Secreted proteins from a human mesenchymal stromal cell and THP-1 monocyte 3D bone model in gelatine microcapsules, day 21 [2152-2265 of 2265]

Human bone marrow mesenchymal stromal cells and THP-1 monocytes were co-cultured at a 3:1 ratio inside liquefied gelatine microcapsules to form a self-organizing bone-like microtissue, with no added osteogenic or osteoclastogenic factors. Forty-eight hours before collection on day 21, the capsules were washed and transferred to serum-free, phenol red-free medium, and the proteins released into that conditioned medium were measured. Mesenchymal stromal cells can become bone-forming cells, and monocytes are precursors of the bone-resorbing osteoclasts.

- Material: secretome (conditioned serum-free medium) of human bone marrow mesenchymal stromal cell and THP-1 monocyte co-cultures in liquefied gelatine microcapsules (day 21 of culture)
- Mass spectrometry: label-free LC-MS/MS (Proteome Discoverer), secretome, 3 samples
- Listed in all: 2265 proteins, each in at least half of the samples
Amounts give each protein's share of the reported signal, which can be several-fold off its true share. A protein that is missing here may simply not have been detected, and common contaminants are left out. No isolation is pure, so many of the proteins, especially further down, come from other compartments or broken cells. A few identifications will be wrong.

2152. Gap junction alpha-1 protein (GJA1)  1.1 ppm, usual location: cell membrane and cell junction
2153. Microtubule-associated protein 1A (MAP1A)  1.1 ppm, usual location: cytoplasm and cytoskeleton
2154. GTP-binding protein Rheb (RHEB)  1.1 ppm, usual location: endomembrane system and lysosome
2155. A disintegrin and metalloproteinase with thrombospondin motifs 1 (ADAMTS1)  1.1 ppm, usual location: secreted and extracellular space
2156. Serine/threonine-protein kinase PAK 4 (PAK4)  1.1 ppm, usual location: cytoplasm
2157. Saccharopine dehydrogenase-like oxidoreductase (SCCPDH)  1.1 ppm
2158. Pre-mRNA-splicing factor RBM22 (RBM22)  1.1 ppm, usual location: nucleus and cytoplasm
2159. Vacuolar protein sorting-associated protein 33A (VPS33A)  1.1 ppm, usual location: cytoplasmic vesicle and late endosome membrane
2160. Vinexin (SORBS3)  1.1 ppm, usual location: cell junction and cytoplasm
2161. NF-kappa-B essential modulator (IKBKG)  1.1 ppm, usual location: cytoplasm and nucleus
2162. G patch domain-containing protein 11 (GPATCH11)  1.1 ppm, usual location: chromosome and centromere
2163. Prohibitin 1 (PHB1)  1.1 ppm, usual location: mitochondrion and nucleus
2164. Ubiquitin carboxyl-terminal hydrolase 8 (USP8)  1.1 ppm, usual location: cytoplasm and nucleus
2165. Protein kinase C delta type (PRKCD)  1.1 ppm, usual location: cytoplasm and perinuclear region
2166. E3 ubiquitin-protein ligase CHIP (STUB1)  1.1 ppm, usual location: cytoplasm and nucleus
2167. Platelet-derived growth factor C (PDGFC)  1.1 ppm, usual location: cytoplasm and cytosol
2168. Succinate--CoA ligase [ADP/GDP-forming] subunit alpha, mitochondrial (SUCLG1)  1 ppm, usual location: mitochondrion
2169. Very long-chain specific acyl-CoA dehydrogenase, mitochondrial (ACADVL)  1 ppm, usual location: mitochondrion
2170. Sodium-coupled neutral amino acid symporter 2 (SLC38A2)  1 ppm, usual location: cell membrane
2171. Lariat debranching enzyme (DBR1)  1 ppm, usual location: nucleus
2172. Zinc finger RNA-binding protein (ZFR)  1 ppm, usual location: nucleus and cytoplasm
2173. Scaffold protein ILK (ILK)  1 ppm, usual location: cell junction and focal adhesion
2174. Integrin alpha-2 (ITGA2)  1 ppm, usual location: membrane
2175. IgG receptor FcRn large subunit p51 (FCGRT)  1 ppm, usual location: cell membrane and endosome membrane
2176. General transcription factor IIF subunit 1 (GTF2F1)  1 ppm, usual location: nucleus
2177. Nischarin (NISCH)  1 ppm, usual location: cell membrane and cytoplasm
2178. cAMP-dependent protein kinase type I-alpha regulatory subunit (PRKAR1A)  0.98 ppm, usual location: cell membrane
2179. Dynactin subunit 4 (DCTN4)  0.97 ppm, usual location: cytoplasm and cytoskeleton
2180. NAD(P) transhydrogenase, mitochondrial (NNT)  0.97 ppm, usual location: mitochondrion
2181. Cleavage and polyadenylation specificity factor subunit 1 (CPSF1)  0.97 ppm, usual location: nucleus and nucleoplasm
2182. Heme oxygenase 2 (HMOX2)  0.97 ppm, usual location: microsome membrane and endoplasmic reticulum
2183. Pre-mRNA-processing factor 17 (CDC40)  0.96 ppm, usual location: nucleus
2184. Dynamin-like GTPase OPA1, mitochondrial (OPA1)  0.96 ppm, usual location: mitochondrion
2185. Extended synaptotagmin-2 (ESYT2)  0.95 ppm, usual location: cell membrane and endoplasmic reticulum
2186. Transforming growth factor beta receptor type 3 (TGFBR3)  0.94 ppm, usual location: cell membrane and secreted
2187. RNA-binding protein 14 (RBM14)  0.94 ppm, usual location: nucleus and nucleolus
2188. KH domain-containing RNA-binding protein QKI (QKI)  0.94 ppm, usual location: nucleus and cytoplasm
2189. Striatin (STRN)  0.92 ppm, usual location: cytoplasm and membrane
2190. Aldehyde dehydrogenase X, mitochondrial (ALDH1B1)  0.92 ppm, usual location: mitochondrion
2191. Splicing factor 3B subunit 4 (SF3B4)  0.91 ppm, usual location: nucleus
2192. Immunity-related GTPase family Q protein (IRGQ)  0.91 ppm, usual location: lysosome and cytoplasmic vesicle
2193. Embigin (EMB)  0.9 ppm, usual location: cell membrane and synapse
2194. Dihydrolipoyllysine-residue acetyltransferase component of pyruvate dehydrogenase complex, mitochondrial (DLAT)  0.89 ppm, usual location: mitochondrion
2195. Rab3 GTPase-activating protein non-catalytic subunit (RAB3GAP2)  0.89 ppm, usual location: cytoplasm and endoplasmic reticulum
2196. Lysophospholipase-like protein 1 (LYPLAL1)  0.88 ppm, usual location: cytoplasm and cytosol
2197. GPN-loop GTPase 1 (GPN1)  0.88 ppm, usual location: cytoplasm and nucleus
2198. A-kinase anchor protein 12 (AKAP12)  0.88 ppm, usual location: cytoplasm and cell cortex
2199. Mitochondrial import receptor subunit TOM70 (TOMM70)  0.87 ppm, usual location: mitochondrion
2200. U4/U6.U5 tri-snRNP-associated protein 1 (SART1)  0.87 ppm, usual location: nucleus
2201. Long-chain-fatty-acid--CoA ligase 4 (ACSL4)  0.86 ppm, usual location: mitochondrion and peroxisome
2202. Ribonucleoside-diphosphate reductase subunit M2 (RRM2)  0.86 ppm, usual location: cytoplasm and nucleus
2203. Protein VAC14 homolog (VAC14)  0.86 ppm, usual location: endosome membrane and microsome membrane
2204. AT-rich interactive domain-containing protein 1A (ARID1A)  0.86 ppm, usual location: nucleus
2205. Equilibrative nucleoside transporter 1 (SLC29A1)  0.84 ppm, usual location: basolateral cell membrane and apical cell membrane
2206. Intersectin-2 (ITSN2)  0.83 ppm, usual location: cytoplasm
2207. Golgin subfamily A member 3 (GOLGA3)  0.83 ppm, usual location: cytoplasm and Golgi
2208. Nuclear receptor coactivator 5 (NCOA5)  0.83 ppm, usual location: nucleus
2209. RNA transcription, translation and transport factor protein (RTRAF)  0.82 ppm, usual location: nucleus and cytoplasm
2210. Beta-adrenergic receptor kinase 1 (GRK2)  0.81 ppm, usual location: cytoplasm and cell membrane
2211. Unconventional myosin-IXb (MYO9B)  0.81 ppm, usual location: cytoplasm and cell cortex
2212. Serine/threonine-protein kinase N1 (PKN1)  0.81 ppm, usual location: cytoplasm and nucleus
2213. U6 snRNA-associated Sm-like protein LSm1 (LSM1)  0.81 ppm, usual location: cytoplasm and p-body
2214. Receptor-type tyrosine-protein phosphatase S (PTPRS)  0.81 ppm, usual location: cell membrane and cell projection
2215. GDNF family receptor alpha-1 (GFRA1)  0.8 ppm, usual location: cell membrane and Golgi
2216. Sushi, nidogen and EGF-like domain-containing protein 1 (SNED1)  0.79 ppm, usual location: secreted and extracellular space
2217. EGF domain-specific O-linked N-acetylglucosamine transferase (EOGT)  0.78 ppm, usual location: endoplasmic reticulum
2218. E3 ubiquitin-protein ligase RING1 (RING1)  0.78 ppm, usual location: nucleus
2219. YEATS domain-containing protein 4 (YEATS4)  0.78 ppm, usual location: nucleus
2220. Protein N-terminal asparagine amidohydrolase (NTAN1)  0.77 ppm, usual location: cytoplasm
2221. Telomeric repeat-binding factor 2-interacting protein 1 (TERF2IP)  0.77 ppm, usual location: nucleus and cytoplasm
2222. Rho GTPase-activating protein 45 (ARHGAP45)  0.76 ppm, usual location: cytoplasm and cell projection
2223. CDK5 regulatory subunit-associated protein 3 (CDK5RAP3)  0.75 ppm, usual location: endoplasmic reticulum and cytoplasm
2224. Sorbin and SH3 domain-containing protein 2 (SORBS2)  0.75 ppm, usual location: cytoplasm and perinuclear region
2225. Succinate dehydrogenase [ubiquinone] iron-sulfur subunit, mitochondrial (SDHB)  0.75 ppm, usual location: mitochondrion
2226. Golgi-associated PDZ and coiled-coil motif-containing protein (GOPC)  0.75 ppm, usual location: cytoplasm and Golgi
2227. 26S proteasome non-ATPase regulatory subunit 5 (PSMD5)  0.71 ppm
2228. Carbohydrate sulfotransferase 3 (CHST3)  0.71 ppm, usual location: Golgi
2229. Leucine-rich repeat protein SHOC-2 (SHOC2)  0.7 ppm, usual location: cytoplasm and nucleus
2230. Pyruvate dehydrogenase E1 component subunit alpha, somatic form, mitochondrial (PDHA1)  0.69 ppm, usual location: mitochondrion
2231. Golgi phosphoprotein 3 (GOLPH3)  0.69 ppm, usual location: Golgi and mitochondrion
2232. DNA polymerase delta catalytic subunit (POLD1)  0.69 ppm, usual location: nucleus
2233. Anthrax toxin receptor 1 (ANTXR1)  0.68 ppm, usual location: cell membrane and cell projection
2234. Delta(14)-sterol reductase LBR (LBR)  0.68 ppm, usual location: nucleus and endoplasmic reticulum
2235. Cell growth regulator with EF hand domain protein 1 (CGREF1)  0.68 ppm, usual location: secreted
2236. Thiol S-methyltransferase TMT1B (TMT1B)  0.67 ppm, usual location: endoplasmic reticulum and lipid droplet
2237. Rabankyrin-5 (ANKFY1)  0.67 ppm, usual location: cytoplasm and endosome membrane
2238. Catenin beta-1 (CTNNB1)  0.65 ppm, usual location: cytoplasm and nucleus
2239. Pyruvate dehydrogenase E1 component subunit beta, mitochondrial (PDHB)  0.62 ppm, usual location: mitochondrion
2240. Phosphatidylinositol-3-phosphatase SAC1 (SACM1L)  0.6 ppm, usual location: endoplasmic reticulum and Golgi
2241. CCA tRNA nucleotidyltransferase 1, mitochondrial (TRNT1)  0.6 ppm, usual location: mitochondrion and cytoplasm
2242. Protein Wnt-5a (WNT5A)  0.6 ppm, usual location: secreted and extracellular space
2243. Ubiquitin-protein ligase E3A (UBE3A)  0.59 ppm, usual location: cytoplasm and nucleus
2244. Trophoblast glycoprotein (TPBG)  0.57 ppm, usual location: cell membrane
2245. AP-1 complex subunit sigma-3 (AP1S3)  0.56 ppm, usual location: Golgi and cytoplasmic vesicle membrane
2246. Thyroid receptor-interacting protein 6 (TRIP6)  0.56 ppm, usual location: cytoplasm and cytoskeleton
2247. Fibulin-7 (FBLN7)  0.56 ppm, usual location: secreted and extracellular space
2248. Pseudouridylate synthase 1 homolog (PUS1)  0.55 ppm, usual location: mitochondrion and nucleus
2249. Aldo-keto reductase family 1 member C2 (AKR1C2)  0.54 ppm, usual location: cytoplasm and cytosol
2250. Leucine zipper transcription factor-like protein 1 (LZTFL1)  0.52 ppm, usual location: cytoplasm
2251. Ribokinase (RBKS)  0.52 ppm, usual location: cytoplasm and nucleus
2252. E3 ubiquitin-protein ligase UBR1 (UBR1)  0.51 ppm, usual location: cytoplasm and cytosol
2253. Ankyrin repeat domain-containing protein 17 (ANKRD17)  0.5 ppm, usual location: cytoplasm and nucleus
2254. Plasma membrane calcium-transporting ATPase 1 (ATP2B1)  0.49 ppm, usual location: cell membrane and basolateral cell membrane
2255. Tyrosine-protein phosphatase non-receptor type 23 (PTPN23)  0.49 ppm, usual location: nucleus and cytoplasm
2256. Transmembrane emp24 domain-containing protein 4 (TMED4)  0.49 ppm, usual location: endoplasmic reticulum
2257. Target of Myb1 membrane trafficking protein (TOM1)  0.47 ppm, usual location: cytoplasm and endosome membrane
2258. Ras-related protein Rab-4A (RAB4A)  0.47 ppm, usual location: membrane and cytoplasm
2259. Myotubularin (MTM1)  0.44 ppm, usual location: cytoplasm and cell membrane
2260. Nuclear pore membrane glycoprotein 210 (NUP210)  0.43 ppm, usual location: nucleus and nuclear pore complex
2261. Protein transport protein Sec24B (SEC24B)  0.41 ppm, usual location: cytoplasmic vesicle and copii-coated vesicle membrane
2262. Dual E2 ubiquitin-conjugating enzyme/E3 ubiquitin-protein ligase BIRC6 (BIRC6)  0.37 ppm, usual location: Golgi and endosome
2263. Lysine-specific histone demethylase 1A (KDM1A)  0.29 ppm, usual location: nucleus and chromosome
2264. Tetraspanin-14 (TSPAN14)  0.27 ppm, usual location: cell membrane
2265. GTPase-activating protein and VPS9 domain-containing protein 1 (GAPVD1)  0.25 ppm, usual location: membrane and endosome